Ixodes ricinus V5HJI0, Putative myosin regulatory light chain ef-hand protein superfamily

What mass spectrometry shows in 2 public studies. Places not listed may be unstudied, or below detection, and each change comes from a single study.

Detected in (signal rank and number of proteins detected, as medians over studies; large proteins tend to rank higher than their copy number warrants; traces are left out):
• midgut [no. 460 of 800 (1 study)]

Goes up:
• 5 days of feeding vs unfed [midgut of adult female Ixodes ricinus ticks]: 6.7× (n=3)
• 4 days after detachment vs unfed [midgut of adult female Ixodes ricinus ticks]: 6.5× (n=3)
• 6 days after detachment vs unfed [midgut of adult female Ixodes ricinus ticks]: 7.5× (n=3)
• 11 days after detachment vs unfed [midgut of adult female Ixodes ricinus ticks]: 13× (n=3)